== nuoN, NADH-quinone oxidoreductase subunit N in Pseudomonas aeruginosa ==

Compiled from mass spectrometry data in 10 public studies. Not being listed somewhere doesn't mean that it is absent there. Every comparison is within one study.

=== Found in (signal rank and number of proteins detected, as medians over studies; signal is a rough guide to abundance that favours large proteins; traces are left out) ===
  cultured cells (Pseudomonas aeruginosa with Pseudomonas phage WCHPA-P1) — rank 550 of 3400 (1 study)
  cultured cells (Pseudomonas aeruginosa with Pseudomonas phage phiKZ) — rank 1200 of 2700 (1 study)
  cultured cells — rank 1600 of 3000 (7 studies, 1100 to 2500)

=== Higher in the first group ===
  carbenicillin (4 h) vs untreated 4 h control — Pseudomonas aeruginosa clinical isolate LESB58 grown in cation-adjusted Mueller-Hinton broth — 2.5-fold (n=4)
  10 µM D3 vs DMSO — Pseudomonas aeruginosa PAO1 cells — 4.7-fold (n=4)